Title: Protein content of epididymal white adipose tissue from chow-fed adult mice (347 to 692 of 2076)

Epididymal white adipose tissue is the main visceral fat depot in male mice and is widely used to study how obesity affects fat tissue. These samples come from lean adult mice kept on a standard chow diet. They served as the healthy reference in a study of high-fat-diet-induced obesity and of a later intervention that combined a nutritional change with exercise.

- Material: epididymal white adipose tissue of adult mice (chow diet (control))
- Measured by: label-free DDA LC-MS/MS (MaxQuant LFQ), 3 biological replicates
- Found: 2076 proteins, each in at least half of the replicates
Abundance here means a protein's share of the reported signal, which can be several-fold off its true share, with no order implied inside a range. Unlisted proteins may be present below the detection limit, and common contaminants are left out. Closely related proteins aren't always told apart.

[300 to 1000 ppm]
symbol,protein id
Abhd5,Q9DBL9
Acaa1a,Q921H8
Acaca,Q5SWU9
Acadvl,P50544
Actr1a,P61164
Actr2,P61161
Ahcyl2,Q68FL4
Aldh9a1,Q9JLJ2
Anp32a,O35381
Anxa11,P97384
Arpc2,Q9CVB6
Atp5f1e,P56382
Atp5me,Q06185
Atp5pf,P97450
Atp6v1a,P50516
Bcat2,O35855
Cct2,P80314
Clic4,Q9QYB1
Clu,Q06890
Cnpy2,Q9QXT0
Cotl1,Q9CQI6
Cox6a1,P43024
Cox6c,Q9CPQ1
Cpt2,P52825
Dctn2,Q99KJ8
Dlat,Q8BMF4
Dlst,Q9D2G2
Eef1b,O70251
Eef1g,Q9D8N0
Efemp1,Q8BPB5
Eif3i,Q9QZD9
Eif5a/Eif5a2,P63242
Erp29,P57759
Etfdh,Q921G7
F2,P19221
Fetub,Q9QXC1
Gpx3,P46412
Grhpr,Q91Z53
Gstm2,P15626
Gsto1,O09131
H4c1,P62806
Hagh,Q99KB8
Hibadh,Q99L13
Hibch,Q8QZS1
Hnrnpa1,P49312
Idh3g,P70404
Inhca,Q9DBD0
Itgb1,P09055
Itih1,Q61702
Itih2,Q61703
Lamb2,Q61292
Ldhb,P16125
Lgals3,P16110
Map4,P27546
Mtpn,P62774
Mvp,Q9EQK5
Nap1l1,P28656
Ndufa6,Q9CQZ5
Ndufs1,Q91VD9
Ndufs6,P52503
Ndufv1,Q91YT0
P06330,P06330
Pdxk,Q8K183
Phb1,P67778
Phb2,O35129
Pon3,Q62087
Ppp2ca,P63330
Prdx3,P20108
Prdx4,O08807
Psma2,P49722
Psma4,Q9R1P0
Psma5,Q9Z2U1
Psmb1,O09061
Psmb6,Q60692
Pvalb,P32848
Rab11b/Rab11a,P46638
Rpl12,P35979
Rpl26,P61255
Rpl27,P61358
Rpl5,P47962
Rpn1,Q91YQ5
Rps18,P62270
Rps4x,P62702
Septin8,Q8CHH9
Serpinb6,Q60854
Snd1,Q78PY7
Sord,Q64442
Sucla2,Q9Z2I9
Tppp3,Q9CRB6
Ugp2,Q91ZJ5
Uqcrfs1,Q9CR68

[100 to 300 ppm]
symbol,accession
Abhd14b,Q8VCR7
Ablim1,Q8K4G5
Acadsb,Q9DBL1
Adhfe1,Q8R0N6
Aifm1,Q9Z0X1
Akap12,Q9WTQ5
Akr1b7,P21300
Akr1b8,P45377
Alad,P10518
Aldh1a7,O35945
Aldh3b2,E9Q3E1
Aldh4a1,Q8CHT0
Aldh5a1,Q8BWF0
Aldh7a1,Q9DBF1
Anxa7,Q07076
Apoc1,P34928
Arcn1,Q5XJY5
Arhgdib,Q61599
Arpc5,Q9CPW4
Asph,Q8BSY0
Atl3,Q91YH5
Atp5f1d,Q9D3D9
Atp5if1,O35143
Atp5pb,Q9CQQ7
Atp6v1b2,P62814
Atp6v1g1,Q9CR51
Bloc1s5,Q8R015
Bphl,Q8R164
Bpnt1,Q9Z0S1
Bsg,P18572
C4b,P01029
Calu,O35887
Canx,P35564
Capg,P24452
Capn2,O08529
Capns1,O88456
Capza1,P47753
Capzb,P47757
Carhsp1,Q9CR86
Cast,P51125
Cbr2,P08074
Cct3,P80318
Cct4,P80315
Cct5,P80316
Cct6a,P80317
Cct8,P42932
Cdc42,P60766
Cfi,Q61129
Chmp4b,Q9D8B3
Clybl,Q8R4N0
Cnbp,P53996
Col14a1,Q80X19
Col15a1,O35206
Comt,O88587
Coro1a,O89053
Coro1c,Q9WUM4
Cpq,Q9WVJ3
Crat,P47934
Cstb,Q62426
Ctsa,P16675
Ctsz,Q9WUU7
Cttn,Q60598
Cyc1,Q9D0M3
Dag1,Q62165
Dbt,P53395
Dhdh,Q9DBB8
Dhrs4,Q99LB2
Dpysl3,Q62188
Dusp3,Q9D7X3
Dync1h1,Q9JHU4
Echdc1,Q9D9V3
Egfr,Q01279
Eif2s3x,Q9Z0N1
Eloc,P83940
Erh,P84089
Erp44,Q9D1Q6
Ezr,P26040
Fkbp2,P45878
Fscn1,Q61553
Gcn1,E9PVA8
Gdi1,P50396
Glod4,Q9CPV4
Gnas,P63094
Gpd2,Q64521
Gpx4,O70325
Gsr,P47791
Gstt1,Q64471
H1-3,P43277
H1-5,P43276
H2-D1,P01899
H2-K1,P01901
H3-5/H3-3a/H3c2/…,P02301
Hint2,Q9D0S9
Hist1h2ap/Hist1h2ao/Hist1h2an/…,C0HKE9
Hnrnpab,Q99020
Hnrnpc,Q9Z204
Hnrnpd,Q60668
Hnrnpm,Q9D0E1
Hp,Q61646
Hprt1,P00493
Hrg,Q9ESB3
Hspa12a,Q8K0U4
Hyou1,Q9JKR6
Il1rap,Q61730
Ilk,O55222
Impa1,O55023
Inmt,P40936
Isoc2a,P85094
Itih3,Q61704
Itih4,A6X935
Klkb1,P26262
Lcp1,Q61233
Lmna,P48678
Lpl,P11152
Lrpap1,P55302
Lrrc59,Q922Q8
Lta4h,P24527
Manf,Q9CXI5
Mecr,Q9DCS3
Mmut,P16332
Mpp1,P70290
Mrc1,Q61830
Mtap,Q9CQ65
Mydgf,Q9CPT4
Myh11,O08638
Mylk,Q6PDN3
Ndufa2,Q9CQ75
Ndufa7,Q9Z1P6
Ndufa9,Q9DC69
Ndufb4,Q9CQC7
Ndufs8,Q8K3J1
Ndufv2,Q9D6J6
Nedd4,P46935
Nedd8,P29595
Nme1,P15532
Nono,Q99K48
Npc2,Q9Z0J0
Npm1,Q61937
Npr3,P70180
Nptn,P97300
Nsfl1c,Q9CZ44
Otub1,Q7TQI3
Pa2g4,P50580
Pabpc1,P29341
Pafah1b1,P63005
Pafah1b2,Q61206
Palmd,Q9JHU2
Pcbp1,P60335
Pck1,Q9Z2V4
Pcmt1,P23506
Pcyox1,Q9CQF9
Pdcd6ip,Q9WU78
Pdlim1,O70400
Pgls,Q9CQ60
Phpt1,Q9DAK9
Plcd1,Q8R3B1
Pnp,P23492
Ppl,Q9R269
Ppp1ca,P62137
Ppp1r7,Q3UM45
Ppp2r1a,Q76MZ3
Prkaca,P05132
Prps1,Q9D7G0
Psmb3,Q9R1P1
Psmb4,P99026
Psmc4,P54775
Psmc5,P62196
Psme1,P97371
Psme2,P97372
Pura,P42669
Pygl,Q9ET01
Rab10,P61027
Rab1a,P62821
Rab1b,Q9D1G1
Rab7a,P51150
Rac1/Rac3,P63001
Rack1,P68040
Ralb,Q9JIW9
Ran,P62827
Rap1b,Q99JI6
Rbm3,O89086
Rdx,P26043
Rnh1,Q91VI7
Rpl10a,P53026
Rpl11,Q9CXW4
Rpl13,P47963
Rpl22,P67984
Rpl23a,P62751
Rpl28,P41105
Rpl29,P47915
Rpl3,P27659
Rpl30,P62889
Rpl32,P62911
Rpl35,Q6ZWV7
Rpl7,P14148
Rpl7a,P12970
Rpl8,P62918
Rplp2,P99027
Rps10,P63325
Rps11,P62281
Rps12,P63323
Rps14,P62264
Rps16,P14131
Rps17,P63276
Rps20,P60867
Rps21,Q9CQR2
Rps23,P62267
Rps3,P62908
Rps3a,P97351
Rps6,P62754
Rps8,P62242
S100a13,P97352
S100a6,P14069
Septin11,Q8C1B7
Septin9,Q80UG5
Sfpq,Q8VIJ6
Sh3bgrl,Q9JJU8
Sh3bgrl3,Q91VW3
Slc25a3,Q8VEM8
Snx3,O70492
Snx5,Q9D8U8
Sort1,Q6PHU5
Sparc,P07214
Sri,Q6P069
Srsf1,Q6PDM2
Srsf3,P84104
Svs5,P30933
Syap1,Q9D5V6
Syncrip,Q7TMK9
Tbca,P48428
Tcp1,P11983
Tln2,Q71LX4
Tmed10,Q9D1D4
Tmsb10,Q6ZWY8
Tpd52l2,Q9CYZ2
Tuba1a/Tuba3a,P68369
Tubb2a,Q7TMM9
Tufm,Q8BFR5
Txndc17,Q9CQM5
Txndc5,Q91W90
Txnl1,Q8CDN6
Txnrd1,Q9JMH6
Ube2n,P61089
Ube2v1,Q9CZY3
Ufd1,P70362
Uggt1,Q6P5E4
Uqcrq,Q9CQ69
Usp5,P56399
Vapb,Q9QY76
Vat1,Q62465
Vdac2,Q60930
Vps29,Q9QZ88
Vtn,P29788
Vwa5a,Q99KC8
Ywhah,P68510